# Hivep2, Human immunodeficiency virus type I enhancer-binding protein 2 homolog in Rattus norvegicus [Q00900]

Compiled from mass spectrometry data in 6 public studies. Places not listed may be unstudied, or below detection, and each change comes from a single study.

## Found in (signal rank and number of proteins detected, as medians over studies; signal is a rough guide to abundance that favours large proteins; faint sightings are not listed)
- hippocampus | no. 4100 of 8000 (3 studies, 3600 to 4900)
- frontal cortex | no. 4100 of 6700 (1 study)

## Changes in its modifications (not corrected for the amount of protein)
- S1047 phosphorylation (Q00900): differentiated rat L6 myotubes | DNP vs untreated | 2.3× lower (n=4)
- S1047 phosphorylation (Q00900): differentiated rat L6 myotubes | aripiprazole vs untreated | 1.9× lower (n=4)
- S1047 phosphorylation (Q00900): differentiated rat L6 myotubes | thapsigargin vs untreated | 2.4× lower (n=4)
- S1067 phosphorylation (Q00900): differentiated rat L6 myotubes | DNP vs untreated | 2.6× lower (n=4)
- S1067 phosphorylation (Q00900): differentiated rat L6 myotubes | aripiprazole vs untreated | 1.9× lower (n=4)
- S1067 phosphorylation (Q00900): differentiated rat L6 myotubes | thapsigargin vs untreated | 3.6× lower (n=4)
- S169 phosphorylation (Q00900): differentiated rat L6 myotubes | DNP vs untreated | 3.7× lower (n=4)
- S2038 phosphorylation (Q00900): kidney of Wistar rats | cyclosporine A (3 days) vs saline vehicle | 1.5× higher (n=4)
- S2038 phosphorylation (Q00900): kidney of Wistar rats | cyclosporine A (3 weeks) vs saline vehicle | 1.7× higher (n=4)
- S2420 and/or S2422 phosphorylation (Q00900): differentiated rat L6 myotubes | thapsigargin vs untreated | quantified only in thapsigargin (n=4)
- S406 phosphorylation (Q00900): differentiated rat L6 myotubes | DNP vs untreated | 2.9× lower (n=4)
- S565 phosphorylation (Q00900): kidney of Wistar rats | tacrolimus vs DMSO/PEG vehicle | 1.4× higher (n=5)
- S769 phosphorylation (Q00900): differentiated rat L6 myotubes | hyperosmotic stress vs untreated | 4.3× higher (n=3)
- S772 phosphorylation (Q00900): differentiated rat L6 myotubes | hyperosmotic stress vs untreated | 4.7× higher (n=3)
- S948 phosphorylation (Q00900): differentiated rat L6 myotubes | DNP vs untreated | 2.4× lower (n=4)
- S951 phosphorylation (Q00900): differentiated rat L6 myotubes | DNP vs untreated | 2.4× lower (n=4)
- S952 phosphorylation (Q00900): differentiated rat L6 myotubes | hyperosmotic stress vs untreated | 4.5× lower (n=3)